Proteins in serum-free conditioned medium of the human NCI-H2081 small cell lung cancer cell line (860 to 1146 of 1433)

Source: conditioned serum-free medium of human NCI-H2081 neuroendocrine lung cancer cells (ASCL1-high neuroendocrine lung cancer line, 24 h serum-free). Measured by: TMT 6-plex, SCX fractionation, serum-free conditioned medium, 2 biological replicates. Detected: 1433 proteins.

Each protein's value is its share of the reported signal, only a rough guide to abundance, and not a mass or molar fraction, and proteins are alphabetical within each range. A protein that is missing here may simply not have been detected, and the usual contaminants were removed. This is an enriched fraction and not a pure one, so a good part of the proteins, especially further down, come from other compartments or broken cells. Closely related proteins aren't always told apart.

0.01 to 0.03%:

| gene name | accession | known location |
| --- | --- | --- |
| ABCF1 | Q8NE71 | cytoplasm and nucleus |
| ACAT2 | Q9BWD1 | cytoplasm and cytosol |
| ACIN1 | Q9UKV3 | nucleus and nucleoplasm |
| ACO1 | P21399 | cytoplasm and cytosol |
| ACP1 | P24666 | cytoplasm |
| ACP2 | P11117 | lysosome |
| ADAM9 | Q13443 | cell membrane and secreted |
| ADAMTSL4 | Q6UY14 | secreted and extracellular space |
| ADK | P55263 | nucleus and cytoplasm |
| AGA | P20933 | lysosome |
| AIFM1 | O95831 | mitochondrion and cytoplasm |
| ANKRD31 | Q8N7Z5 | nucleus and chromosome |
| ANXA3 | P12429 |  |
| ANXA6 | P08133 | cytoplasm and melanosome |
| ANXA7 | P20073 |  |
| AP2A1 | O95782 | cell membrane and membrane |
| APCS | P02743 | secreted |
| APEH | P13798 | cytoplasm |
| ARHGAP1 | Q07960 | cytoplasm |
| ARPC1B | O15143 | cytoplasm and cytoskeleton |
| ARPC5L | Q9BPX5 | cytoplasm and cytoskeleton |
| B4GALT1 | P15291 | Golgi and cell membrane |
| BAIAP2L1 | Q9UHR4 | cytoplasm and cytoskeleton |
| BCCIP | Q9P287 | nucleus and cytoplasm |
| BCLAF1 | Q9NYF8 | cytoplasm and nucleus |
| BOLA2 | Q9H3K6 | cytoplasm and nucleus |
| BSG | P35613 | melanosome and cell membrane |
| BTF3 | P20290 | cytoplasm and nucleus |
| BTF3L4 | Q96K17 |  |
| BUB3 | O43684 | nucleus and chromosome |
| C19orf10 | IPI:IPI00056357.3 |  |
| C19orf43 | IPI:IPI00031526.3 |  |
| C22orf28 | IPI:IPI00550689.3 |  |
| C2orf79 | IPI:IPI00430803.3 |  |
| CADM2 | Q8N3J6 | cell membrane and synapse |
| CARHSP1 | Q9Y2V2 | cytoplasm and p-body |
| CBR1 | P16152 | cytoplasm |
| CCDC25 | Q86WR0 | cell membrane and endomembrane system |
| CCDC6 | Q16204 | cytoplasm and cytoskeleton |
| CD109 | Q6YHK3 | cell membrane |
| CD2BP2 | O95400 | cytoplasm and nucleus |
| CD44 | P16070 | cell membrane and cell projection |
| CD46 | P15529 | cytoplasmic vesicle and secretory vesicle |
| CD55 | P08174 | cell membrane and secreted |
| CDC42 | P60953 | cell membrane and cytoplasm |
| CDK4 | P11802 | cytoplasm and nucleus |
| CFL2 | Q9Y281 | nucleus and cytoplasm |
| CHID1 | Q9BWS9 | secreted and lysosome |
| CHL1 | O00533 | cell membrane and secreted |
| CHMP5 | Q9NZZ3 | cytoplasm and cytosol |
| CHRDL1 | Q9BU40 | secreted |
| COL4A6 | Q14031 | secreted and extracellular space |
| COL5A1 | P20908 | secreted and extracellular space |
| COPA | P53621 | cytoplasm and Golgi |
| COPG | IPI:IPI00783982.1 |  |
| COPS6 | Q7L5N1 | nucleus and cytoplasm |
| COPS8 | Q99627 | cytoplasm and nucleus |
| COPZ1 | P61923 | cytoplasm and Golgi |
| CPSF7 | Q8N684 | nucleus and cytoplasm |
| CPVL | Q9H3G5 |  |
| CRTAC1 | Q9NQ79 | secreted and extracellular space |
| CRYZ | Q08257 | cytoplasm |
| CSDE1 | O75534 | cytoplasm and stress granule |
| CSNK2A1 | P68400 | nucleus |
| CTBS | Q01459 | lysosome |
| DCI | IPI:IPI00300567.1 |  |
| DCUN1D1 | Q96GG9 | nucleus and cytoplasm |
| DDAH2 | O95865 | cytoplasm and mitochondrion |
| DDX42 | Q86XP3 | cytoplasm and nucleus |
| DENR | O43583 | cytoplasm |
| DHX15 | O43143 | nucleus and nucleolus |
| DIABLO | Q9NR28 | mitochondrion and cytoplasm |
| DKFZp686O24166 | IPI:IPI00398918.6 |  |
| DNAJA1 | P31689 | membrane and cytoplasm |
| DNAJB1 | P25685 | cytoplasm and nucleus |
| DNAJC7 | Q99615 | cytoplasm and nucleus |
| DNAJC9 | Q8WXX5 | nucleus and cytoplasm |
| DNM1L | O00429 | cytoplasm and cytosol |
| DSP | P15924 | cell junction and desmosome |
| DYNC1H1 | Q14204 | cytoplasm and cytoskeleton |
| DYNC1I2 | Q13409 | cytoplasm and cytoskeleton |
| ECHS1 | P30084 | mitochondrion |
| EFNB1 | P98172 | cell membrane and membrane raft |
| EIF2B1 | Q14232 | cytoplasm and cytosol |
| EIF2S1 | P05198 | cytoplasm and stress granule |
| EIF2S3 | P41091 | cytoplasm and cytosol |
| EIF4E | P06730 | cytoplasm and p-body |
| ELAVL1 | Q15717 | cytoplasm and nucleus |
| ENPP2 | Q13822 | secreted |
| EPHA4 | P54764 | cell membrane and cell projection |
| EPHB2 | P29323 | cell membrane and cell projection |
| ERC2 | O15083 | cytoplasm and synapse |
| ERH | P84090 | nucleus |
| ERO1L | IPI:IPI00386755.2 |  |
| EWSR1 | Q01844 | nucleus and cytoplasm |
| EXTL2 | Q9UBQ6 | endoplasmic reticulum and secreted |
| FEN1 | P39748 | nucleus and nucleolus |
| FLRT2 | O43155 | cell membrane and endoplasmic reticulum |
| FTH1 | P02794 | cytoplasm and lysosome |
| FTL | P02792 | cytoplasmic vesicle and autophagosome |
| FTO | Q9C0B1 | nucleus and cytoplasm |
| FUS | P35637 | nucleus |
| FXR1 | P51114 | cytoplasm and cytoplasmic ribonucleoprotein granule |
| G3BP1 | Q13283 | cytoplasm and cytosol |
| G6PD | P11413 | cytoplasm and cytosol |
| GLB1 | P16278 | lysosome and cytoplasm |
| GM2A | P17900 | lysosome |
| GNAI1 | P63096 | nucleus and cytoplasm |
| GNAO1 | P09471 | cell membrane and membrane |
| GNB1 | P62873 |  |
| GNPDA1 | P46926 | cytoplasm |
| GORASP2 | Q9H8Y8 | Golgi and endoplasmic reticulum |
| GPHN | Q9NQX3 | postsynaptic cell membrane and cell membrane |
| GTF2F2 | P13984 | nucleus |
| GTF2I | P78347 | cytoplasm and nucleus |
| H2AFY | IPI:IPI00059366.4 |  |
| HGFAC | Q04756 | secreted |
| HIST1H2AB | IPI:IPI00026272.2 |  |
| HLA-C | P10321 | cell membrane and endoplasmic reticulum |
| HMBS | P08397 | cytoplasm and cytosol |
| HMGN1 | P05114 | nucleus and cytoplasm |
| HNRNPH1 | P31943 | nucleus and nucleoplasm |
| HRSP12 | IPI:IPI00005038.1 |  |
| HS6ST1 | O60243 | membrane |
| HSPA4L | O95757 | cytoplasm and nucleus |
| IFI30 | P13284 | secreted and lysosome |
| IL6ST | P40189 | cell membrane and secreted |
| IMPDH2 | P12268 | cytoplasm and nucleus |
| IPI:IPI00022082.7 | IPI:IPI00022082.7 |  |
| IPI:IPI00179589.4 | IPI:IPI00179589.4 |  |
| IPI:IPI00640150.1 | IPI:IPI00640150.1 |  |
| IPO5 | O00410 | cytoplasm and nucleus |
| ITPA | Q9BY32 | cytoplasm |
| JAM3 | Q9BX67 | cell membrane and cell junction |
| KIF5B | P33176 | cytoplasm and cytoskeleton |
| KIF5C | O60282 | cytoplasm and cytoskeleton |
| KRT18 | P05783 | nucleus and cytoplasm |
| LAD1 | O00515 | secreted and extracellular space |
| LASP1 | Q14847 | cytoplasm and cell cortex |
| LIN7C | Q9NUP9 | cell membrane and basolateral cell membrane |
| LMAN1 | P49257 | endoplasmic reticulum and Golgi |
| LRRFIP1 | Q32MZ4 | nucleus and cytoplasm |
| LSM6 | P62312 | cytoplasm and nucleus |
| LSM8 | O95777 | nucleus |
| LUM | P51884 | secreted and extracellular space |
| LYPLA1 | O75608 | cytoplasm and cell membrane |
| LZIC | Q8WZA0 |  |
| MAP1LC3A | Q9H492 | cytoplasmic vesicle and autophagosome membrane |
| MAPRE3 | Q9UPY8 | cytoplasm and cytoskeleton |
| MAT2A | P31153 |  |
| MCM2 | P49736 | nucleus and chromosome |
| MCM4 | P33991 | nucleus and chromosome |
| MESDC2 | IPI:IPI00399089.4 |  |
| MFAP2 | P55001 | secreted and extracellular space |
| MIF | P14174 | secreted and cytoplasm |
| MTA2 | O94776 | nucleus |
| MTDH | Q86UE4 | endoplasmic reticulum and nucleus |
| NAP1L1 | P55209 | nucleus and melanosome |
| NARS | IPI:IPI00306960.3 |  |
| NOMO1/NOMO3 | Q15155 | endoplasmic reticulum |
| NPNT | Q6UXI9 | secreted and extracellular space |
| NPTX2 | P47972 | secreted |
| NRBP1 | Q9UHY1 | cytoplasm and cell cortex |
| NSBP1 | IPI:IPI00006157.1 |  |
| NT5C | Q8TCD5 | cytoplasm |
| NUCB2 | P80303 | Golgi and membrane |
| NUDT3 | O95989 | cytoplasm and nucleus |
| OAF | Q86UD1 |  |
| OAT | P04181 | mitochondrion |
| PAIP1 | Q9H074 | cytoplasm |
| PCBP1 | Q15365 | nucleus and cytoplasm |
| PDHA1 | P08559 | mitochondrion |
| PDXP | Q96GD0 | cytoplasm and cytosol |
| PGLS | O95336 | cytoplasm |
| PGM2 | Q96G03 | cytoplasm and cytosol |
| PGM3 | O95394 |  |
| PGRMC1 | O00264 | microsome membrane and smooth endoplasmic reticulum membrane |
| PHPT1 | Q9NRX4 | cytoplasm |
| PIN1 | Q13526 | nucleus and cytoplasm |
| PIN4 | Q9Y237 | nucleus and nucleolus |
| PLBD2 | Q8NHP8 | lysosome |
| PLOD2 | O00469 | rough endoplasmic reticulum membrane |
| PLXNA1 | Q9UIW2 | cell membrane |
| PPIE | Q9UNP9 | nucleus |
| PPIF | P30405 | mitochondrion |
| PPP1R14B | Q96C90 | cytoplasm |
| PPP1R7 | Q15435 | nucleus |
| PPP6C | O00743 | mitochondrion and cytoplasm |
| PRCP | P42785 | lysosome |
| PREP | P48147 | cytoplasm |
| PROM1 | O43490 | apical cell membrane and cell projection |
| PSMC4 | P43686 | cytoplasm and nucleus |
| PSMC5 | P62195 | cytoplasm and nucleus |
| PSMD4 | P55036 |  |
| PSMD5 | Q16401 |  |
| PSMD7 | P51665 |  |
| PSMD9 | O00233 |  |
| PSMF1 | Q92530 | cytoplasm and endoplasmic reticulum |
| PTPN11 | Q06124 | cytoplasm and nucleus |
| PVR | P15151 | cell membrane and secreted |
| PVRL1 | IPI:IPI00003648.2 |  |
| PVRL2 | IPI:IPI00022661.3 |  |
| QDPR | P09417 |  |
| RAB2A | P61019 | endoplasmic reticulum and melanosome |
| RAE1 | P78406 | cytoplasm and nucleus |
| RALY | Q9UKM9 | nucleus |
| RBBP7 | Q16576 | nucleus |
| RBX1 | P62877 | cytoplasm and nucleus |
| RCN1 | Q15293 | endoplasmic reticulum |
| RHOA | P61586 | cell membrane and cytoplasm |
| RHOB | P62745 | late endosome membrane and cell membrane |
| RP2 | O75695 | cell membrane and cell projection |
| RPL11 | P62913 | nucleus and nucleolus |
| RPL18A | Q02543 | cytoplasm |
| RPL22 | P35268 | cytoplasm |
| RPL23 | P62829 | cytoplasm |
| RPL24 | P83731 | cytoplasm |
| RPL27A | P46776 | cytoplasm |
| RPL29P31 | IPI:IPI00173589.2 |  |
| RPL32 | P62910 | cytoplasm |
| RPL9 | P32969 | cytoplasm |
| RPRD1B | Q9NQG5 | nucleus |
| RPS15 | P62841 | cytoplasm |
| RPS17 | P08708 | cytoplasm and nucleus |
| RPS18 | P62269 | cytoplasm |
| RPS26 | P62854 | cytoplasm and cytosol |
| RWDD1 | Q9H446 |  |
| S100A6 | P06703 | nucleus and cytoplasm |
| SAFB | Q15424 | nucleus |
| SARNP | P82979 | nucleus |
| SARS | IPI:IPI00220637.5 |  |
| SDHA | P31040 | mitochondrion |
| SEC13 | P55735 | cytoplasmic vesicle and copii-coated vesicle membrane |
| SERPINB1 | P30740 | secreted and cytoplasm |
| SF1 | Q15637 | nucleus |
| SH3BGRL2 | Q9UJC5 | nucleus |
| SH3BGRL3 | Q9H299 | cytoplasm and cytosol |
| SNCA | P37840 | cytoplasm and membrane |
| SNRNP40 | Q96DI7 | nucleus |
| SNW1 | Q13573 | nucleus |
| SNX12 | Q9UMY4 | membrane |
| SPINT2 | O43291 | cell membrane and cytoplasm |
| SPRYD3 | Q8NCJ5 |  |
| SRM | P19623 |  |
| SSBP1 | Q04837 | mitochondrion |
| STC1 | P52823 | secreted |
| STK24 | Q9Y6E0 | cytoplasm and nucleus |
| STXBP1 | P61764 | cytoplasm and cytosol |
| SUPT4H1 | P63272 | nucleus |
| TAF15 | Q92804 | nucleus and cytoplasm |
| TCEAL5 | Q5H9L2 | nucleus |
| TCEB1 | IPI:IPI00300341.5 |  |
| TCEB3 | IPI:IPI00018404.4 |  |
| TCERG1 | O14776 | nucleus |
| TFF3 | Q07654 | secreted and extracellular space |
| TGFB2 | P61812 | secreted and extracellular space |
| THBS4 | P35443 | endoplasmic reticulum and sarcoplasmic reticulum |
| THUMPD1 | Q9NXG2 |  |
| TIAL1 | Q01085 | nucleus and cytoplasm |
| TJP2 | Q9UDY2 | cell junction and adherens junction |
| TMED4 | Q7Z7H5 | endoplasmic reticulum |
| TMSL3 | IPI:IPI00180240.2 |  |
| TNC | P24821 | secreted and extracellular space |
| TOLLIP | Q9H0E2 | cytoplasm and endosome |
| TPPP3 | Q9BW30 | cytoplasm and cytoskeleton |
| TRA2B | P62995 | nucleus |
| TWF1 | Q12792 | cytoplasm and cytoskeleton |
| TXLNA | P40222 |  |
| U2AF1 | Q01081 | nucleus |
| UBE2D2 | P62837 |  |
| UBE2T | Q9NPD8 | nucleus |
| UBQLN1 | Q9UMX0 | cytoplasm and nucleus |
| UCHL5 | Q9Y5K5 | cytoplasm and nucleus |
| UFC1 | Q9Y3C8 |  |
| UFM1 | P61960 | nucleus and cytoplasm |
| UPF1 | Q92900 | cytoplasm and p-body |
| UROD | P06132 | cytoplasm and cytosol |
| USP7 | Q93009 | nucleus and cytoplasm |
| VASP | P50552 | cytoplasm and cytoskeleton |
| VLDLR | P98155 | cell membrane and membrane |
| VPS28 | Q9UK41 | cell membrane and late endosome membrane |
| VTA1 | Q9NP79 | cytoplasm and endosome membrane |
| WASL | O00401 | cytoplasm and cytoskeleton |
| WBP11 | Q9Y2W2 | nucleus and cytoplasm |
| WDR5 | P61964 | nucleus |
| YES1 | P07947 | cell membrane and cytoplasm |
| YTHDF3 | Q7Z739 | cytoplasm and cytosol |